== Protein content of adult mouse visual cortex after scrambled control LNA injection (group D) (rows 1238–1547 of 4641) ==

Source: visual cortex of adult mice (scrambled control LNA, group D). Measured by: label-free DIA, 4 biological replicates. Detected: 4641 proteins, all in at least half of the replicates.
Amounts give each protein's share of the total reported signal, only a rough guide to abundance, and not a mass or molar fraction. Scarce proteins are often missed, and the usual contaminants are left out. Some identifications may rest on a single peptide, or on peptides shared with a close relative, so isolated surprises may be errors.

rank	gene name	accession	name	abundance (ppm)
1238	Itpa	Q9D892	Inosine triphosphate pyrophosphatase	130
1239	Gabarapl2	P60521	Gamma-aminobutyric acid receptor-associated protein-like 2	130
1240	Khdrbs1	Q60749	KH domain-containing, RNA-binding, signal transduction-associated protein 1	130
1241	Rpl34	Q9D1R9	Large ribosomal subunit protein eL34	130
1242	Xpnpep1	Q6P1B1	Xaa-Pro aminopeptidase 1	130
1243	Arl8a	Q8VEH3	ADP-ribosylation factor-like protein 8A	130
1244	Dnpep	Q9Z2W0	Aspartyl aminopeptidase	130
1245	Abhd12	Q99LR1	Lysophosphatidylserine lipase ABHD12	130
1246	Rps26	P62855	Small ribosomal subunit protein eS26	130
1247	Nrn1	Q8CFV4	Neuritin	120
1248	Acot9	Q9R0X4	Acyl-coenzyme A thioesterase 9, mitochondrial	120
1249	Farp1	F8VPU2	FERM, ARHGEF and pleckstrin domain-containing protein 1	120
1250	Ablim2	Q8BL65	Actin-binding LIM protein 2	120
1251	Gja1	P23242	Gap junction alpha-1 protein	120
1252	Rims1	Q99NE5	Regulating synaptic membrane exocytosis protein 1	120
1253	Fxyd6	Q9D164	FXYD domain-containing ion transport regulator 6	120
1254	Hacd3	Q8K2C9	Very-long-chain (3R)-3-hydroxyacyl-CoA dehydratase 3	120
1255	Dctn3	Q9Z0Y1	Dynactin subunit 3	120
1256	Anks1b	Q8BIZ1	Ankyrin repeat and sterile alpha motif domain-containing protein 1B	120
1257	Maob	Q8BW75	Amine oxidase [flavin-containing] B	120
1258	Akr7a2	Q8CG76	Aflatoxin B1 aldehyde reductase member 2	120
1259	Pclo	Q9QYX7	Protein piccolo	120
1260	Tmx2	Q9D710	Thioredoxin-related transmembrane protein 2	120
1261	Acsbg1	Q99PU5	Long-chain-fatty-acid--CoA ligase ACSBG1	120
1262	Coro1b	Q9WUM3	Coronin-1B	120
1263	Sag	P20443	S-arrestin	120
1264	Gabarapl1	Q8R3R8	Gamma-aminobutyric acid receptor-associated protein-like 1	120
1265	Rps21	Q9CQR2	Small ribosomal subunit protein eS21	120
1266	Plppr4	Q7TME0	Phospholipid phosphatase-related protein type 4	120
1267	Kpnb1	P70168	Importin subunit beta-1	120
1268	Gpr37l1	Q99JG2	G-protein coupled receptor 37-like 1	120
1269	Zc2hc1a	Q8BJH1	Zinc finger C2HC domain-containing protein 1A	120
1270	Eci1	P42125	Enoyl-CoA delta isomerase 1, mitochondrial	120
1271	Ube2m	P61082	NEDD8-conjugating enzyme Ubc12	120
1272	Cdh6	P97326	Cadherin-6	120
1273	Chmp1b1/Chmp1b2	Q99LU0	Charged multivesicular body protein 1B1	120
1274	Caprin1	Q60865	Caprin-1	120
1275	Src	P05480	Proto-oncogene tyrosine-protein kinase Src	120
1276	Vcl	Q64727	Vinculin	120
1277	Etfdh	Q921G7	Electron transfer flavoprotein-ubiquinone oxidoreductase, mitochondrial	120
1278	Gucy1b1	O54865	Guanylate cyclase soluble subunit beta-1	120
1279	Ipo5	Q8BKC5	Importin-5	120
1280	Klc2	O88448	Kinesin light chain 2	120
1281	Kif5c	P28738	Kinesin heavy chain isoform 5C	120
1282	Arhgap39	P59281	Rho GTPase-activating protein 39	120
1283	Gna13	P27601	Guanine nucleotide-binding protein subunit alpha-13	120
1284	Ilf2	Q9CXY6	Interleukin enhancer-binding factor 2	120
1285	Dync1li2	Q6PDL0	Cytoplasmic dynein 1 light intermediate chain 2	120
1286	Prkce	P16054	Protein kinase C epsilon type	120
1287	Eif4g1	Q6NZJ6	Eukaryotic translation initiation factor 4 gamma 1	120
1288	Rock2	P70336	Rho-associated protein kinase 2	120
1289	Mlf2	Q99KX1	Myeloid leukemia factor 2	120
1290	Scn2b	Q56A07	Sodium channel regulatory subunit beta-2	120
1291	Rapgef4	Q9EQZ6	Rap guanine nucleotide exchange factor 4	120
1292	Glrx5	Q80Y14	Glutaredoxin-related protein 5, mitochondrial	120
1293	Psmb7	P70195	Proteasome subunit beta type-7	120
1294	Gabrg2	P22723	Gamma-aminobutyric acid receptor subunit gamma-2	120
1295	Gsto1	O09131	Glutathione S-transferase omega-1	120
1296	Anxa8	O35640	Annexin A8	120
1297	Dusp3	Q9D7X3	Dual specificity protein phosphatase 3	120
1298	Hsd17b4	P51660	Peroxisomal multifunctional enzyme type 2	120
1299	Smap1	Q91VZ6	Stromal membrane-associated protein 1	120
1300	Sec61g	P60060	Protein transport protein Sec61 subunit gamma	120
1301	Ptprd	Q64487	Receptor-type tyrosine-protein phosphatase delta	120
1302	Ferry3	Q91YN0	FERRY endosomal RAB5 effector complex subunit 3	120
1303	Cenpv	Q9CXS4	Centromere protein V	120
1304	Rab6a	P35279	Ras-related protein Rab-6A	120
1305	Rpl5	P47962	Large ribosomal subunit protein uL18	120
1306	Sh3bgrl3	Q91VW3	SH3 domain-binding glutamic acid-rich-like protein 3	120
1307	Rpl28	P41105	Large ribosomal subunit protein eL28	120
1308	Epha4	Q03137	Ephrin type-A receptor 4	120
1309	Cplx1	P63040	Complexin-1	120
1310	Hnrnpa0	Q9CX86	Heterogeneous nuclear ribonucleoprotein A0	120
1311	Aifm1	Q9Z0X1	Apoptosis-inducing factor 1, mitochondrial	120
1312	U2af2	P26369	Splicing factor U2AF 65 kDa subunit	120
1313	Celf2	Q9Z0H4	CUGBP Elav-like family member 2	120
1314	Slmap	Q3URD3	Sarcolemmal membrane-associated protein	120
1315	Pkp4	Q68FH0	Plakophilin-4	120
1316	Eprs1	Q8CGC7	Bifunctional glutamate/proline--tRNA ligase	120
1317	Rps11	P62281	Small ribosomal subunit protein uS17	120
1318	Dnaja2	Q9QYJ0	DnaJ homolog subfamily A member 2	120
1319	S100a1	P56565	Protein S100-A1	120
1320	Sgtb	Q8VD33	Small glutamine-rich tetratricopeptide repeat-containing protein beta	120
1321	Grm7	Q68ED2	Metabotropic glutamate receptor 7	120
1322	Abr	Q5SSL4	Active breakpoint cluster region-related protein	120
1323	Mical3	Q8CJ19	[F-actin]-monooxygenase MICAL3	120
1324	Endod1	Q8C522	Endonuclease domain-containing 1 protein	120
1325	Nptxr	Q99J85	Neuronal pentraxin receptor	120
1326	Rbbp9	O88851	Serine hydrolase RBBP9	120
1327	Tln2	Q71LX4	Talin-2	120
1328	Arl3	Q9WUL7	ADP-ribosylation factor-like protein 3	120
1329	Stub1	Q9WUD1	E3 ubiquitin-protein ligase CHIP	120
1330	Slc44a1	Q6X893	Choline transporter-like protein 1	120
1331	Lypla1	P97823	Acyl-protein thioesterase 1	120
1332	Tomm20	Q9DCC8	Mitochondrial import receptor subunit TOM20 homolog	120
1333	Anxa3	O35639	Annexin A3	120
1334	Cyth2	P63034	Cytohesin-2	120
1335	Nt5c	Q9JM14	5'(3')-deoxyribonucleotidase, cytosolic type	120
1336	Cops2	P61202	COP9 signalosome complex subunit 2	110
1337	Fam234b	Q8BYI8	Protein FAM234B	110
1338	Arfip2	Q8K221	Arfaptin-2	110
1339	Col4a2	P08122	Collagen alpha-2(IV) chain	110
1340	Dhrs4	Q99LB2	Dehydrogenase/reductase SDR family member 4	110
1341	Csnk2b	P67871	Casein kinase II subunit beta	110
1342	Rpl36	P47964	Large ribosomal subunit protein eL36	110
1343	Nbea	Q9EPN1	Neurobeachin	110
1344	Mpst	Q99J99	3-mercaptopyruvate sulfurtransferase	110
1345	Ryr2	E9Q401	Ryanodine receptor 2	110
1346	Agap2	Q3UHD9	Arf-GAP with GTPase, ANK repeat and PH domain-containing protein 2	110
1347	Afg3l2	Q8JZQ2	Mitochondrial inner membrane m-AAA protease component AFG3L2	110
1348	Srp54	P14576	Signal recognition particle subunit SRP54	110
1349	Ppp1cb	P62141	Serine/threonine-protein phosphatase PP1-beta catalytic subunit	110
1350	Arf6	P62331	ADP-ribosylation factor 6	110
1351	Psmc6	P62334	26S proteasome regulatory subunit 10B	110
1352	Ddx1	Q91VR5	ATP-dependent RNA helicase DDX1	110
1353	Ak5	Q920P5	Adenylate kinase isoenzyme 5	110
1354	Nlgn4l	B0F2B4	Neuroligin 4-like	110
1355	Txndc17	Q9CQM5	Thioredoxin domain-containing protein 17	110
1356	Mapre1	Q61166	Microtubule-associated protein RP/EB family member 1	110
1357	Pzp	Q61838	Pregnancy zone protein	110
1358	Cops4	O88544	COP9 signalosome complex subunit 4	110
1359	Hibch	Q8QZS1	3-hydroxyisobutyryl-CoA hydrolase, mitochondrial	110
1360	Glrx3	Q9CQM9	Glutaredoxin-3	110
1361	Snx1	Q9WV80	Sorting nexin-1	110
1362	Naxd	Q9CZ42	ATP-dependent (S)-NAD(P)H-hydrate dehydratase	110
1363	Adgrl1	Q80TR1	Adhesion G protein-coupled receptor L1	110
1364	Bphl	Q8R164	Serine hydrolase BPHL	110
1365	Sf1	Q64213	Splicing factor 1	110
1366	Ntrk2	P15209	BDNF/NT-3 growth factors receptor	110
1367	App	P12023	Amyloid-beta precursor protein	110
1368	Ccdc177	Q3UHB8	Coiled-coil domain-containing protein 177	110
1369	Pcyox1	Q9CQF9	Prenylcysteine oxidase 1	110
1370	H3c2	P84228	Histone H3.2	110
1371	Sugt1	Q9CX34	Protein SGT1 homolog	110
1372	Pdcd6	P12815	Programmed cell death protein 6	110
1373	Acaa1a	Q921H8	3-ketoacyl-CoA thiolase A, peroxisomal	110
1374	Ass1	P16460	Argininosuccinate synthase	110
1375	Atcay	Q8BHE3	Caytaxin	110
1376	Arf5	P84084	ADP-ribosylation factor 5	110
1377	Jam3	Q9D8B7	Junctional adhesion molecule C	110
1378	Sdhc	Q9CZB0	Succinate dehydrogenase cytochrome b560 subunit, mitochondrial	110
1379	Fam162a	Q9D6U8	Protein FAM162A	110
1380	Rab1b	Q9D1G1	Ras-related protein Rab-1B	110
1381	Cmas	Q99KK2	N-acylneuraminate cytidylyltransferase	110
1382	Sub1	P11031	Activated RNA polymerase II transcriptional coactivator p15	110
1383	Them4	Q3UUI3	Acyl-coenzyme A thioesterase THEM4	110
1384	Vps26a	P40336	Vacuolar protein sorting-associated protein 26A	110
1385	Cds2	Q99L43	Phosphatidate cytidylyltransferase 2	110
1386	Psmd3	P14685	26S proteasome non-ATPase regulatory subunit 3	110
1387	Blvra	Q9CY64	Biliverdin reductase A	110
1388	Ptbp2	Q91Z31	Polypyrimidine tract-binding protein 2	110
1389	Dlg3	P70175	Disks large homolog 3	110
1390	Banf1	O54962	Barrier-to-autointegration factor	110
1391	Ergic1	Q9DC16	Endoplasmic reticulum-Golgi intermediate compartment protein 1	110
1392	Dusp15	Q8R4V2	Dual specificity protein phosphatase 15	110
1393	Dst	Q91ZU6	Dystonin	110
1394	Rims3	Q80U57	Regulating synaptic membrane exocytosis protein 3	110
1395	H2bc21	Q64524	Histone H2B type 2-E	110
1396	Pnpt1	Q8K1R3	Polyribonucleotide nucleotidyltransferase 1, mitochondrial	110
1397	Pvalb	P32848	Parvalbumin alpha	110
1398	Adam23	Q9R1V7	Disintegrin and metalloproteinase domain-containing protein 23	110
1399	Hnrnph2	P70333	Heterogeneous nuclear ribonucleoprotein H2	110
1400	Psmc5	P62196	26S proteasome regulatory subunit 8	110
1401	Hdac2	P70288	Histone deacetylase 2	110
1402	Madd	Q80U28	MAP kinase-activating death domain protein	110
1403	Eif4g2	Q62448	Eukaryotic translation initiation factor 4 gamma 2	110
1404	Cask	O70589	Peripheral plasma membrane protein CASK	110
1405	Ap3m2	Q8R2R9	AP-3 complex subunit mu-2	110
1406	Prpsap2	Q8R574	Phosphoribosyl pyrophosphate synthase-associated protein 2	110
1407	Gas7	Q60780	Growth arrest-specific protein 7	110
1408	Ddah2	Q99LD8	Putative hydrolase DDAH2	110
1409	Vamp3	P63024	Vesicle-associated membrane protein 3	110
1410	Slc25a23	Q6GQS1	Mitochondrial adenyl nucleotide antiporter SLC25A23	110
1411	Tbc1d10b	Q8BHL3	TBC1 domain family member 10B	110
1412	Mtx1	P47802	Metaxin-1	110
1413	Chchd6	Q91VN4	MICOS complex subunit Mic25	110
1414	Aldh4a1	Q8CHT0	Delta-1-pyrroline-5-carboxylate dehydrogenase, mitochondrial	110
1415	Map7d1	A2AJI0	MAP7 domain-containing protein 1	110
1416	Cops8	Q8VBV7	COP9 signalosome complex subunit 8	100
1417	Gaa	P70699	Lysosomal alpha-glucosidase	100
1418	Psmd2	Q8VDM4	26S proteasome non-ATPase regulatory subunit 2	100
1419	Rnpep	Q8VCT3	Aminopeptidase B	100
1420	Dlgap1	Q9D415	Disks large-associated protein 1	100
1421	Pitpna	P53810	Phosphatidylinositol transfer protein alpha isoform	100
1422	Lamc1	P02468	Laminin subunit gamma-1	100
1423	Hpcal1	P62748	Hippocalcin-like protein 1	100
1424	Mtdh	Q80WJ7	Protein LYRIC	100
1425	Mtfp1	Q9CRB8	Mitochondrial fission process protein 1	100
1426	Ctnnd1	P30999	Catenin delta-1	100
1427	Rtcb	Q99LF4	RNA-splicing ligase RtcB homolog	100
1428	Phactr1	Q2M3X8	Phosphatase and actin regulator 1	100
1429	Mtatp8	P03930	ATP synthase F(0) complex subunit 8	100
1430	Ppp5c	Q60676	Serine/threonine-protein phosphatase 5	100
1431	Acot1	O55137	Acyl-coenzyme A thioesterase 1	100
1432	Usp7	Q6A4J8	Ubiquitin carboxyl-terminal hydrolase 7	100
1433	RTRAF	Q9CQE8	RNA transcription, translation and transport factor protein	100
1434	Hdhd2	Q3UGR5	Haloacid dehalogenase-like hydrolase domain-containing protein 2	100
1435	Ermn	Q5EBJ4	Ermin	100
1436	Pfdn2	O70591	Prefoldin subunit 2	100
1437	Gpc2	Q8BKV1	Glypican-2	100
1438	Cdh13	Q9WTR5	Cadherin-13	100
1439	Gng13	Q9JMF3	Guanine nucleotide-binding protein G(I)/G(S)/G(O) subunit gamma-13	100
1440	Kras	P32883	GTPase KRas	100
1441	Shank2	Q80Z38	SH3 and multiple ankyrin repeat domains protein 2	100
1442	Pepd	Q11136	Xaa-Pro dipeptidase	100
1443	Gdap1l1	Q8VE33	Ganglioside-induced differentiation-associated protein 1-like 1	100
1444	Cops3	O88543	COP9 signalosome complex subunit 3	100
1445	Nudt21	Q9CQF3	Cleavage and polyadenylation specificity factor subunit 5	100
1446	Rab4b	Q91ZR1	Ras-related protein Rab-4B	100
1447	Slc38a3	Q9DCP2	Sodium-coupled neutral amino acid transporter 3	100
1448	Cisd2	Q9CQB5	CDGSH iron-sulfur domain-containing protein 2	100
1449	Arf4	P61750	ADP-ribosylation factor 4	100
1450	Ndufb2	Q9CPU2	NADH dehydrogenase [ubiquinone] 1 beta subcomplex subunit 2, mitochondrial	100
1451	Tmpo	Q61029	Lamina-associated polypeptide 2, isoforms beta/delta/epsilon/gamma	100
1452	Plpbp	Q9Z2Y8	Pyridoxal phosphate homeostasis protein	100
1453	Ddx6	P54823	Probable ATP-dependent RNA helicase DDX6	100
1454	Eif4g3	Q80XI3	Eukaryotic translation initiation factor 4 gamma 3	100
1455	Ppt1	O88531	Palmitoyl-protein thioesterase 1	100
1456	Tmem11	Q8BK08	Transmembrane protein 11, mitochondrial	100
1457	Fkbp4	P30416	Peptidyl-prolyl cis-trans isomerase FKBP4	100
1458	Sgta	Q8BJU0	Small glutamine-rich tetratricopeptide repeat-containing protein alpha	100
1459	Hsd17b12	O70503	Very-long-chain 3-oxoacyl-CoA reductase	100
1460	Ago2	Q8CJG0	Protein argonaute-2	100
1461	Wipf3	P0C7L0	WAS/WASL-interacting protein family member 3	100
1462	Snrpd2	P62317	Small nuclear ribonucleoprotein Sm D2	100
1463	Tnks1bp1	P58871	182 kDa tankyrase-1-binding protein	100
1464	Slc26a5	Q99NH7	Prestin	100
1465	Trim2	Q9ESN6	Tripartite motif-containing protein 2	100
1466	Rab21	P35282	Ras-related protein Rab-21	100
1467	Tceal3	Q8R0A5	Transcription elongation factor A protein-like 3	100
1468	Uso1	Q9Z1Z0	General vesicular transport factor p115	100
1469	Serbp1	Q9CY58	SERPINE1 mRNA-binding protein 1	100
1470	Clip2	Q9Z0H8	CAP-Gly domain-containing linker protein 2	100
1471	Hip1r	Q9JKY5	Huntingtin-interacting protein 1-related protein	100
1472	Ostc	Q78XF5	Oligosaccharyltransferase complex subunit OSTC	100
1473	Pitpnc1	Q8K4R4	Cytoplasmic phosphatidylinositol transfer protein 1	100
1474	Tars1	Q9D0R2	Threonine--tRNA ligase 1, cytoplasmic	100
1475	Cul3	Q9JLV5	Cullin-3	100
1476	Dlgap2	Q8BJ42	Disks large-associated protein 2	100
1477	Hpx	Q91X72	Hemopexin	99
1478	Psmd11	Q8BG32	26S proteasome non-ATPase regulatory subunit 11	99
1479	Numbl	O08919	Numb-like protein	99
1480	Smc1a	Q9CU62	Structural maintenance of chromosomes protein 1A	99
1481	Scamp4	Q9JKV5	Secretory carrier-associated membrane protein 4	99
1482	Psme1	P97371	Proteasome activator complex subunit 1	99
1483	Pcp4l1	Q6W8Q3	Purkinje cell protein 4-like protein 1	99
1484	Gart	Q64737	Trifunctional purine biosynthetic protein adenosine-3	99
1485	Thop1	Q8C1A5	Thimet oligopeptidase	99
1486	Tmem30a	Q8VEK0	Cell cycle control protein 50A	99
1487	Cbx5	Q61686	Chromobox protein homolog 5	99
1488	Txnrd1	Q9JMH6	Thioredoxin reductase 1, cytoplasmic	99
1489	Kctd16	Q5DTY9	BTB/POZ domain-containing protein KCTD16	99
1490	Tpd52	Q62393	Tumor protein D52	98
1491	Arhgef2	Q60875	Rho guanine nucleotide exchange factor 2	98
1492	Mfn2	Q80U63	Mitofusin-2	98
1493	Rhot1	Q8BG51	Mitochondrial Rho GTPase 1	98
1494	Usp9x	P70398	Ubiquitin carboxyl-terminal hydrolase 9X	98
1495	Gria1	P23818	Glutamate receptor 1	98
1496	Ndrg4	Q8BTG7	Protein NDRG4	98
1497	Pdia4	P08003	Protein disulfide-isomerase A4	98
1498	Fabp7	P51880	Fatty acid-binding protein, brain	98
1499	Srsf4	Q8VE97	Serine/arginine-rich splicing factor 4	98
1500	Gria3	Q9Z2W9	Glutamate receptor 3	98
1501	Cox6a1	P43024	Cytochrome c oxidase subunit 6A1, mitochondrial	98
1502	Pik3r2	O08908	Phosphatidylinositol 3-kinase regulatory subunit beta	98
1503	Gpc1	Q9QZF2	Glypican-1	98
1504	Ube2o	Q6ZPJ3	(E3-independent) E2 ubiquitin-conjugating enzyme UBE2O	98
1505	Ppfia3	P60469	Liprin-alpha-3	97
1506	Cyb5a	P56395	Cytochrome b5	97
1507	Stx7	O70439	Syntaxin-7	97
1508	Syne1	Q6ZWR6	Nesprin-1	97
1509	G6pdx	Q00612	Glucose-6-phosphate 1-dehydrogenase X	97
1510	Sdr39u1	Q5M8N4	Epimerase family protein SDR39U1	97
1511	Mpi	Q924M7	Mannose-6-phosphate isomerase	97
1512	H2ac21	Q64522	Histone H2A type 2-B	97
1513	Pgk2	P09041	Phosphoglycerate kinase 2	97
1514	Agap3	Q8VHH5	Arf-GAP with GTPase, ANK repeat and PH domain-containing protein 3	97
1515	Lrp1	Q91ZX7	Prolow-density lipoprotein receptor-related protein 1	97
1516	Ap1g1	P22892	AP-1 complex subunit gamma-1	97
1517	Skt	A2AQ25	Sickle tail protein	97
1518	Prrt3	Q6PE13	Proline-rich transmembrane protein 3	97
1519	Asap1	Q9QWY8	Arf-GAP with SH3 domain, ANK repeat and PH domain-containing protein 1	97
1520	Cyria	Q8BHZ0	CYFIP-related Rac1 interactor A	97
1521	Ggt7	Q99JP7	Glutathione hydrolase 7	96
1522	Fan1	Q69ZT1	Fanconi-associated nuclease 1	96
1523	Hcn2	O88703	Potassium/sodium hyperpolarization-activated cyclic nucleotide-gated channel 2	96
1524	Nudc	O35685	Nuclear migration protein nudC	96
1525	Anxa7	Q07076	Annexin A7	96
1526	Fubp1	Q91WJ8	Far upstream element-binding protein 1	96
1527	Ezr	P26040	Ezrin	96
1528	Sae1	Q9R1T2	SUMO-activating enzyme subunit 1	96
1529	Mtnd1	P03888	NADH-ubiquinone oxidoreductase chain 1	96
1530	Q8C3W1	Q8C3W1	Uncharacterized protein C1orf198 homolog	95
1531	Cck	P09240	Cholecystokinin	95
1532	Ric8a	Q3TIR3	Chaperone Ric-8A	95
1533	P01878	P01878	Ig alpha chain C region	95
1534	Fgf12	P61329	Fibroblast growth factor 12	95
1535	Timm10	P62073	Mitochondrial import inner membrane translocase subunit Tim10	95
1536	Septin2	P42208	Septin-2	95
1537	Gsr	P47791	Glutathione reductase, mitochondrial	94
1538	Dnajb6	O54946	DnaJ homolog subfamily B member 6	94
1539	Flot2	Q60634	Flotillin-2	94
1540	Lrrc47	Q505F5	Leucine-rich repeat-containing protein 47	94
1541	Map2k4	P47809	Dual specificity mitogen-activated protein kinase kinase 4	94
1542	Erlin2	Q8BFZ9	Erlin-2	94
1543	Bles03	Q8VD62	UPF0696 protein C11orf68 homolog	93
1544	Dnaja1	P63037	DnaJ homolog subfamily A member 1	93
1545	Psmb3	Q9R1P1	Proteasome subunit beta type-3	93
1546	Lrrc4b	P0C192	Leucine-rich repeat-containing protein 4B	93
1547	P4hb	P09103	Protein disulfide-isomerase	93